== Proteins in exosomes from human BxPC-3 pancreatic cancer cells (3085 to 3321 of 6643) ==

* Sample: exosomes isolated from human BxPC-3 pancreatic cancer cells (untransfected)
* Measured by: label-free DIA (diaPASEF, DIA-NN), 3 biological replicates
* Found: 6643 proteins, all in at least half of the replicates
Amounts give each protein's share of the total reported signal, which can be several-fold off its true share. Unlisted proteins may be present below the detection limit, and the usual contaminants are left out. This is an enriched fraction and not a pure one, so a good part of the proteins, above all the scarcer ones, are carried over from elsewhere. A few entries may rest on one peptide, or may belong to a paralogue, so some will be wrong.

MVD (Diphosphomevalonate decarboxylase): 42 ppm; COASY (Bifunctional coenzyme A synthase): 42 ppm; CTDSPL2 (CTD small phosphatase-like protein 2): 42 ppm; PUM2 (Pumilio RNA binding family member 2): 42 ppm; HSD17B11 (Estradiol 17-beta-dehydrogenase 11): 42 ppm; CREBBP (CREB-binding protein): 41 ppm; HSPA14 (Heat shock 70 kDa protein 14): 41 ppm; NAA35 (N-alpha-acetyltransferase 35, NatC auxiliary subunit): 41 ppm; PMPCA (Mitochondrial-processing peptidase subunit alpha): 41 ppm; SMARCE1 (SWI/SNF-related matrix-associated actin-dependent regulator of chromatin subfamily E member 1): 41 ppm; FKBP3 (Peptidyl-prolyl cis-trans isomerase FKBP3): 41 ppm.
SFSWAP (Splicing factor, suppressor of white-apricot homolog): 41 ppm; ZC3H18 (Zinc finger CCCH domain-containing protein 18): 41 ppm; TXLNA (Alpha-taxilin): 41 ppm; SUZ12 (Polycomb protein SUZ12): 41 ppm; SPTBN1 (Spectrin beta chain, non-erythrocytic 1): 41 ppm; ZDHHC5 (Palmitoyltransferase ZDHHC5): 41 ppm; PAK1IP1 (p21-activated protein kinase-interacting protein 1): 41 ppm; CEACAM8 (Cell adhesion molecule CEACAM8): 41 ppm; DNAJB6 (DnaJ homolog subfamily B member 6): 41 ppm; CCNY (Cyclin-Y): 41 ppm; NDUFAF7 (Protein arginine methyltransferase NDUFAF7, mitochondrial): 41 ppm.
DDX60L (Probable ATP-dependent RNA helicase DDX60-like): 41 ppm; DNAAF10 (Dynein axonemal assembly factor 10): 41 ppm; GLRX5 (Glutaredoxin-related protein 5, mitochondrial): 41 ppm; NDUFS7 (NADH dehydrogenase [ubiquinone] iron-sulfur protein 7, mitochondrial): 41 ppm; POLR1A (DNA-directed RNA polymerase I subunit RPA1): 41 ppm; SYNE2 (Nesprin-2): 41 ppm; STIM1 (Stromal interaction molecule 1): 41 ppm; PPP1R12A (Protein phosphatase 1 regulatory subunit 12A): 41 ppm; GYG2 (Glycogenin-2): 41 ppm; MROH1 (Maestro heat-like repeat-containing protein family member 1): 41 ppm; TXNRD2 (Thioredoxin reductase 2, mitochondrial): 41 ppm.
TRNT1 (CCA tRNA nucleotidyltransferase 1, mitochondrial): 41 ppm; ACAP2 (Arf-GAP with coiled-coil, ANK repeat and PH domain-containing protein 2): 41 ppm; CTSA (Lysosomal protective protein): 41 ppm; UBL5 (Ubiquitin-like protein 5): 41 ppm; RENBP (N-acylglucosamine 2-epimerase): 41 ppm; COMMD6 (COMM domain-containing protein 6): 41 ppm; SEL1L (Protein sel-1 homolog 1): 41 ppm; ARHGEF10L (Rho guanine nucleotide exchange factor 10-like protein): 41 ppm; GRIPAP1 (GRIP1-associated protein 1): 41 ppm; UBTD2 (Ubiquitin domain-containing protein 2): 41 ppm; TPCN1 (Two pore channel protein 1): 41 ppm.
AKAP8L (A-kinase anchor protein 8-like): 41 ppm; ATP11B (Phospholipid-transporting ATPase IF): 41 ppm; PANX1 (Pannexin-1): 41 ppm; NMT2 (Glycylpeptide N-tetradecanoyltransferase 2): 41 ppm; NDRG3 (Protein NDRG3): 41 ppm; GRIA3 (Glutamate receptor 3): 41 ppm; FLOT1 (Flotillin-1): 41 ppm; CRISPLD1 (Cysteine-rich secretory protein LCCL domain-containing 1): 41 ppm; PPP4R3A (Serine/threonine-protein phosphatase 4 regulatory subunit 3A): 41 ppm; MRPL18 (Large ribosomal subunit protein uL18m): 41 ppm; AKAP8 (A-kinase anchor protein 8): 41 ppm.
COQ8A (Atypical kinase COQ8A, mitochondrial): 41 ppm; ANKRD28 (Serine/threonine-protein phosphatase 6 regulatory ankyrin repeat subunit A): 41 ppm; ARHGAP25 (Rho GTPase-activating protein 25): 40 ppm; GIGYF2 (GRB10-interacting GYF protein 2): 40 ppm; VPS18 (Vacuolar protein sorting-associated protein 18 homolog): 40 ppm; MAN1A2 (Mannosyl-oligosaccharide 1,2-alpha-mannosidase IB): 40 ppm; OTULIN (Ubiquitin thioesterase otulin): 40 ppm; VWF (von Willebrand factor): 40 ppm; GATD3B (Putative glutamine amidotransferase-like class 1 domain-containing protein 3B, mitochondrial): 40 ppm; VAT1L (Synaptic vesicle membrane protein VAT-1 homolog-like): 40 ppm; LARP7 (La-related protein 7): 40 ppm.
PGM3 (Phosphoacetylglucosamine mutase): 40 ppm; HSD17B8 ((3R)-3-hydroxyacyl-CoA dehydrogenase): 40 ppm; RASGRP2 (RAS guanyl-releasing protein 2): 40 ppm; DNPEP (Aspartyl aminopeptidase): 40 ppm; DPYD (Dihydropyrimidine dehydrogenase [NADP(+)]): 40 ppm; PDCD4 (Programmed cell death protein 4): 40 ppm; CNTN1 (Contactin-1): 40 ppm; GGCT (Gamma-glutamylcyclotransferase): 40 ppm; MKI67 (Proliferation marker protein Ki-67): 40 ppm; PTP4A2 (Protein tyrosine phosphatase type IVA 2): 40 ppm; MAGT1 (Dolichyl-diphosphooligosaccharide--protein glycosyltransferase subunit MAGT1): 40 ppm.
PRG2 (Bone marrow proteoglycan): 40 ppm; ABCF3 (ATP-binding cassette sub-family F member 3): 40 ppm; CTNNA1 (Catenin alpha-1): 40 ppm; EPHA2 (Ephrin type-A receptor 2): 40 ppm; RABIF (Guanine nucleotide exchange factor MSS4): 40 ppm; GRWD1 (Glutamate-rich WD repeat-containing protein 1): 40 ppm; MPHOSPH10 (U3 small nucleolar ribonucleoprotein protein MPP10): 40 ppm; FKBP15 (FK506-binding protein 15): 40 ppm; TFCP2 (Alpha-globin transcription factor CP2): 40 ppm; AIF1 (Allograft inflammatory factor 1): 40 ppm; GPAA1 (GPI-anchor transamidase component GPAA1): 40 ppm.
THG1L (Probable tRNA(His) guanylyltransferase): 40 ppm; ADA (Adenosine deaminase): 40 ppm; PDCL3 (Phosducin-like protein 3): 40 ppm; B4GALT1 (Beta-1,4-galactosyltransferase 1): 40 ppm; ALAD (Delta-aminolevulinic acid dehydratase): 40 ppm; IMPA2 (Inositol monophosphatase 2): 40 ppm; ANK1 (Ankyrin-1): 40 ppm; CCDC25 (Coiled-coil domain-containing protein 25): 40 ppm; CD59 (CD59 glycoprotein): 40 ppm; SF3A3 (Splicing factor 3A subunit 3): 40 ppm; FLT3 (Receptor-type tyrosine-protein kinase FLT3): 40 ppm.
GCDH (Glutaryl-CoA dehydrogenase, mitochondrial): 40 ppm; GGA3 (ADP-ribosylation factor-binding protein GGA3): 40 ppm; WASHC1 (WASH complex subunit 1): 40 ppm; PPFIBP1 (Liprin-beta-1): 40 ppm; POFUT1 (GDP-fucose protein O-fucosyltransferase 1): 40 ppm; RLF (Zinc finger protein Rlf): 40 ppm; DBR1 (Lariat debranching enzyme): 40 ppm; COMMD9 (COMM domain-containing protein 9): 40 ppm; ZNF207 (BUB3-interacting and GLEBS motif-containing protein ZNF207): 40 ppm; PGPEP1 (Pyroglutamyl-peptidase 1): 40 ppm; POLB (DNA polymerase beta): 40 ppm.
UBL3 (Ubiquitin-like protein 3): 40 ppm; TRIM33 (E3 ubiquitin-protein ligase TRIM33): 39 ppm; BMP2K (BMP-2-inducible protein kinase): 39 ppm; GLT8D1 (Glycosyltransferase 8 domain-containing protein 1): 39 ppm; OSGEPL1 (tRNA N6-adenosine threonylcarbamoyltransferase, mitochondrial): 39 ppm; MOB2 (MOB kinase activator 2): 39 ppm; B4GAT1 (Beta-1,4-glucuronyltransferase 1): 39 ppm; KLKB1 (Plasma kallikrein): 39 ppm; PPP4R1 (Serine/threonine-protein phosphatase 4 regulatory subunit 1): 39 ppm; GOLGB1 (Golgin subfamily B member 1): 39 ppm; LIMA1 (LIM domain and actin-binding protein 1): 39 ppm.
WDR3 (WD repeat-containing protein 3): 39 ppm; KCNN4 (Intermediate conductance calcium-activated potassium channel protein 4): 39 ppm; TAB1 (TGF-beta-activated kinase 1 and MAP3K7-binding protein 1): 39 ppm; ME1 (NADP-dependent malic enzyme): 39 ppm; WDR75 (WD repeat-containing protein 75): 39 ppm; CUL3 (Cullin-3): 39 ppm; TRPC7 (Short transient receptor potential channel 7): 39 ppm; UBAP1 (Ubiquitin-associated protein 1): 39 ppm; EPHX2 (Bifunctional epoxide hydrolase 2): 39 ppm; PPP4C (Serine/threonine-protein phosphatase 4 catalytic subunit): 39 ppm; MMP12 (Macrophage metalloelastase): 39 ppm.
DHX16 (Pre-mRNA-splicing factor ATP-dependent RNA helicase DHX16): 39 ppm; FCHO2 (F-BAR domain only protein 2): 39 ppm; ZNF638 (Zinc finger protein 638): 39 ppm; CHIC2 (Cysteine-rich hydrophobic domain-containing protein 2): 39 ppm; MAEA (E3 ubiquitin-protein transferase MAEA): 39 ppm; FGL1 (Fibrinogen-like protein 1): 39 ppm; MAD1L1 (Mitotic spindle assembly checkpoint protein MAD1): 39 ppm; SPOUT1 (28S rRNA (uridine-N(3))-methyltransferase): 39 ppm; COL1A2 (Collagen alpha-2(I) chain): 39 ppm; SFRP1 (Secreted frizzled-related protein 1): 39 ppm; YY1 (Transcriptional repressor protein YY1): 39 ppm.
CSTF1 (Cleavage stimulation factor subunit 1): 39 ppm; EML3 (Echinoderm microtubule-associated protein-like 3): 39 ppm; SH3GLB2 (Endophilin-B2): 39 ppm; ARFGAP2 (ADP-ribosylation factor GTPase-activating protein 2): 39 ppm; USP48 (Ubiquitin carboxyl-terminal hydrolase 48): 39 ppm; RDH14 (Retinol dehydrogenase 14): 39 ppm; BUD31 (Protein BUD31 homolog): 39 ppm; PPP1R11 (E3 ubiquitin-protein ligase PPP1R11): 39 ppm; ABI2 (Abl interactor 2): 39 ppm; XRCC1 (DNA repair protein XRCC1): 39 ppm; ATP6V1F (V-type proton ATPase subunit F): 39 ppm.
CDC42SE2 (CDC42 small effector protein 2): 39 ppm; SEPTIN8 (Septin-8): 39 ppm; PPP1R21 (Protein phosphatase 1 regulatory subunit 21): 39 ppm; NAXE (NAD(P)H-hydrate epimerase): 39 ppm; DYNLT3 (Dynein light chain Tctex-type 3): 39 ppm; DPYS (Dihydropyrimidinase): 39 ppm; PIGK (GPI-anchor transamidase): 39 ppm; BABAM1 (BRISC and BRCA1-A complex member 1): 38 ppm; DHRS9 (Dehydrogenase/reductase SDR family member 9): 38 ppm; RBMX2 (RNA-binding motif protein, X-linked 2): 38 ppm; FBXO22 (F-box only protein 22): 38 ppm.
PDHX (Pyruvate dehydrogenase protein X component, mitochondrial): 38 ppm; COMP (Cartilage oligomeric matrix protein): 38 ppm; NUP43 (Nucleoporin Nup43): 38 ppm; MRPL43 (Large ribosomal subunit protein mL43): 38 ppm; OCIAD1 (OCIA domain-containing protein 1): 38 ppm; ARIH1 (E3 ubiquitin-protein ligase ARIH1): 38 ppm; RBM28 (RNA-binding protein 28): 38 ppm; RAD21 (Double-strand-break repair protein rad21 homolog): 38 ppm; TOE1 (Target of EGR1 protein 1): 38 ppm; PNKP (Bifunctional polynucleotide phosphatase/kinase): 38 ppm; CLPX (ATP-dependent clpX-like chaperone, mitochondrial): 38 ppm.
TSNAX (Translin-associated protein X): 38 ppm; UTP23 (rRNA-processing protein UTP23 homolog): 38 ppm; PPWD1 (Peptidylprolyl isomerase domain and WD repeat-containing protein 1): 38 ppm; TMEM59 (Transmembrane protein 59): 38 ppm; UBE3C (Ubiquitin-protein ligase E3C): 38 ppm; COL18A1 (Collagen alpha-1(XVIII) chain): 38 ppm; EXOSC8 (Exosome complex component RRP43): 38 ppm; DTNA (Dystrobrevin alpha): 38 ppm; AKAP12 (A-kinase anchor protein 12): 38 ppm; PTGES2 (Prostaglandin E synthase 2): 38 ppm; SPCS1 (Signal peptidase complex subunit 1): 38 ppm.
TECTA (Alpha-tectorin): 38 ppm; TMEM154 (Transmembrane protein 154): 38 ppm; ADD2 (Beta-adducin): 38 ppm; PLEKHA2 (Pleckstrin homology domain-containing family A member 2): 38 ppm; FBP2 (Fructose-1,6-bisphosphatase isozyme 2): 38 ppm; EIF4G3 (Eukaryotic translation initiation factor 4 gamma 3): 38 ppm; FUT4 (Alpha-(1,3)-fucosyltransferase 4): 38 ppm; VPS37A (Vacuolar protein sorting-associated protein 37A): 38 ppm; NKTR (NK-tumor recognition protein): 38 ppm; UBE3A (Ubiquitin-protein ligase E3A): 38 ppm; MTX1 (Metaxin-1): 38 ppm.
TBC1D13 (TBC1 domain family member 13): 38 ppm; ARSA (Arylsulfatase A): 38 ppm; PPIC (Peptidyl-prolyl cis-trans isomerase C): 38 ppm; C1QA (Complement C1q subcomponent subunit A): 38 ppm; GLMN (Glomulin): 38 ppm; NIPBL (Nipped-B-like protein): 38 ppm; MAT1A (S-adenosylmethionine synthase isoform type-1): 38 ppm; TACC1 (Transforming acidic coiled-coil-containing protein 1): 38 ppm; ATP6V0C (V-type proton ATPase 16 kDa proteolipid subunit c): 38 ppm; UFD1 (Ubiquitin recognition factor in ER-associated degradation protein 1): 38 ppm; NHLRC2 (NHL repeat-containing protein 2): 38 ppm.
GNA11 (Guanine nucleotide-binding protein subunit alpha-11): 38 ppm; STRIP1 (Striatin-interacting protein 1): 38 ppm; BMS1 (Ribosome biogenesis protein BMS1 homolog): 38 ppm; MAPKAPK5 (MAP kinase-activated protein kinase 5): 38 ppm; ACSF2 (Medium-chain acyl-CoA ligase ACSF2, mitochondrial): 38 ppm; ANO1 (Anoctamin-1): 38 ppm; GNG7 (Guanine nucleotide-binding protein G(I)/G(S)/G(O) subunit gamma-7): 38 ppm; HAUS8 (HAUS augmin-like complex subunit 8): 38 ppm; PNISR (Arginine/serine-rich protein PNISR): 38 ppm; LEO1 (RNA polymerase-associated protein LEO1): 38 ppm; GNL1 (Guanine nucleotide-binding protein-like 1): 38 ppm.
DIAPH2 (Protein diaphanous homolog 2): 37 ppm; DACH1 (Dachshund homolog 1): 37 ppm; OS9 (Protein OS-9): 37 ppm; SYNJ1 (Synaptojanin-1): 37 ppm; FAM234A (Protein FAM234A): 37 ppm; RSL24D1 (Probable ribosome biogenesis protein RLP24): 37 ppm; PDAP1 (28 kDa heat- and acid-stable phosphoprotein): 37 ppm; ANLN (Anillin): 37 ppm; QTRT1 (Queuine tRNA-ribosyltransferase catalytic subunit 1): 37 ppm; GSTA1 (Glutathione S-transferase A1): 37 ppm; SEC24A (Protein transport protein Sec24A): 37 ppm.
SART1 (U4/U6.U5 tri-snRNP-associated protein 1): 37 ppm; CCDC88B (Coiled-coil domain-containing protein 88B): 37 ppm; UBA52 (Ubiquitin-ribosomal protein eL40 fusion protein): 37 ppm; MKLN1 (Muskelin): 37 ppm; EPS15L1 (Epidermal growth factor receptor substrate 15-like 1): 37 ppm; OSMR (Oncostatin-M-specific receptor subunit beta): 37 ppm.